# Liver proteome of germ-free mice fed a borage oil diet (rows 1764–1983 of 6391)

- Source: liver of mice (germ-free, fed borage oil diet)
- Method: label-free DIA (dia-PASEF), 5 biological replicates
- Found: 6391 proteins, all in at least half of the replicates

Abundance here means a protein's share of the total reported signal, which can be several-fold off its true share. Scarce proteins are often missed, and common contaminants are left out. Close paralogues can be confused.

Dusp23: 45 ppm; Yars2: 45 ppm; Ca1: 45 ppm; Cdc37: 45 ppm; Deptor: 45 ppm; Lgals3: 45 ppm; Tcea1: 45 ppm; Jchain: 45 ppm; Cacybp: 45 ppm; Atp6v1f: 45 ppm; Mrpl23: 45 ppm; Itgb1: 45 ppm; Ctsc: 44 ppm; Nln: 44 ppm; Galns: 44 ppm; Kpna4: 44 ppm; Pon2: 44 ppm; Pwp1: 44 ppm; Mrpl45: 44 ppm; Cmc1: 44 ppm; Nop58: 44 ppm; Eps15: 44 ppm; Taok3: 44 ppm; Fkbp8: 44 ppm; Mrps25: 44 ppm.
Isoc2b: 44 ppm; Ptpn11: 44 ppm; Gch1: 44 ppm; Plaa: 44 ppm; Myo6: 44 ppm; Atp5mj: 44 ppm; Dcn: 44 ppm; Hook3: 44 ppm; Mrrf: 44 ppm; Rigi: 43 ppm; Cpped1: 43 ppm; Ipo7: 43 ppm; Prkcb: 43 ppm; Srsf5: 43 ppm; Tiprl: 43 ppm; Sirt3: 43 ppm; Stra6l: 43 ppm; Nid2: 43 ppm; Fkbp1a: 43 ppm; Coa3: 43 ppm; Mmaa: 43 ppm; Mrps18c: 43 ppm; Ppp2r5a: 43 ppm; Gne: 43 ppm; Ube2m: 43 ppm.
Dag1: 43 ppm; Tmem14c: 42 ppm; Myo1b: 42 ppm; Gadd45gip1: 42 ppm; Actr1a: 42 ppm; Clpb: 42 ppm; Esyt1: 42 ppm; Apoc1: 42 ppm; Tango2: 42 ppm; Apex1: 42 ppm; Eif1b: 42 ppm; Casp8: 42 ppm; Pdcd5: 42 ppm; Os9: 42 ppm; Atg3: 42 ppm; Fbxo6: 42 ppm; Rad21: 42 ppm; Eif3m: 42 ppm; Afdn: 42 ppm; Ranbp2: 42 ppm; Nudcd2: 42 ppm; Dnajc2: 42 ppm; H1-3: 42 ppm; Lamp1: 42 ppm; Mocs1: 42 ppm.
Acnat1: 42 ppm; Grsf1: 42 ppm; Mrps15: 41 ppm; Cyp3a25: 41 ppm; Mia3: 41 ppm; Nid1: 41 ppm; S100a8: 41 ppm; Srp14: 41 ppm; Cul1: 41 ppm; Tbrg4: 41 ppm; Csnk1a1: 41 ppm; Plcb1: 41 ppm; Pex5: 41 ppm; Col6a2: 41 ppm; G6pdx: 41 ppm; Nmi: 41 ppm; Spag9: 41 ppm; Capns1: 41 ppm; Bub3: 41 ppm; Crkl: 41 ppm; C4bpa: 41 ppm; Ptbp3: 41 ppm; Ciao1: 41 ppm; Syap1: 41 ppm; Pdap1: 41 ppm.
Dkc1: 41 ppm; Dsg2: 41 ppm; Usp10: 41 ppm; Man2c1: 41 ppm; Chmp3: 41 ppm; Ahcyl1: 40 ppm; Slco1a1: 40 ppm; Mtx1: 40 ppm; Myo1c: 40 ppm; Atp6v1c1: 40 ppm; Bag3: 40 ppm; Lyrm4: 40 ppm; Snrpf: 40 ppm; Mt1: 40 ppm; Pex7: 40 ppm; Pnkp: 40 ppm; Mpc1: 40 ppm; Qars1: 40 ppm; Nxf1: 40 ppm; Eif2b2: 40 ppm; Tsfm: 40 ppm; Alcam: 40 ppm; Orm1: 40 ppm; Ubtf: 40 ppm; Hmox2: 40 ppm.
Gpd1l: 40 ppm; Tbc1d24: 40 ppm; Prpf31: 40 ppm; Arsb: 39 ppm; Gmppa: 39 ppm; Hgs: 39 ppm; Fam136a: 39 ppm; Cox20: 39 ppm; Serpina1e: 39 ppm; Mrps17: 39 ppm; Ubxn6: 39 ppm; Bag6: 39 ppm; Sugct: 39 ppm; Mapk1: 39 ppm; Gatc: 39 ppm; Nop16: 39 ppm; Clec4f: 39 ppm; Snx2: 39 ppm; Psip1: 39 ppm; Prex1: 39 ppm; Tpk1: 39 ppm; Top1: 39 ppm; Enpep: 39 ppm; Mpdu1: 39 ppm; Ubqln1: 39 ppm.
Atad1: 39 ppm; Fam114a2: 39 ppm; Hbs1l: 39 ppm; Ktn1: 39 ppm; Prkab1: 39 ppm; Mrpl22: 39 ppm; Selenop: 39 ppm; Ddx46: 38 ppm; Srp9: 38 ppm; Ubl4a: 38 ppm; Hdac1: 38 ppm; Cd1d1: 38 ppm; Serpinc1: 38 ppm; Cyp2b9: 38 ppm; Ube2g1: 38 ppm; Stat3: 38 ppm; Grb2: 38 ppm; Huwe1: 38 ppm; Gyg1: 38 ppm; Gmppb: 38 ppm; Ccdc25: 38 ppm; Hmgcs1: 38 ppm; Slc25a12: 38 ppm; Ap3b1: 38 ppm; Amy1: 38 ppm.
Setd3: 38 ppm; Xrcc6: 38 ppm; Fxr1: 38 ppm; Rprd1b: 38 ppm; Fam98a: 38 ppm; Snap47: 38 ppm; Abcc6: 38 ppm; Anp32e: 38 ppm; Golph3: 38 ppm; Lsm12: 37 ppm; Bin1: 37 ppm; Supt5h: 37 ppm; Srsf6: 37 ppm; Cad: 37 ppm; Abcg2: 37 ppm; Fdx2: 37 ppm; Gga1: 37 ppm; Dhx9: 37 ppm; Proc: 37 ppm; Msh6: 37 ppm; Sde2: 37 ppm; Drg2: 37 ppm; Marcksl1: 37 ppm; Phospho1: 37 ppm; Larp4: 37 ppm.
Tysnd1: 37 ppm; Cfi: 37 ppm; Inhca: 37 ppm; Epb41l2: 37 ppm; Pex6: 37 ppm; Pnpt1: 37 ppm; Nherf2: 36 ppm; Tpm1: 36 ppm; Polr1c: 36 ppm; Acp5: 36 ppm; Atxn10: 36 ppm; Npc1: 36 ppm; Mocs2: 36 ppm; Hypk: 36 ppm; Rex1bd: 36 ppm; Abraxas2: 36 ppm; Nubp2: 36 ppm; Vps16: 36 ppm; Usp7: 36 ppm; Btd: 36 ppm.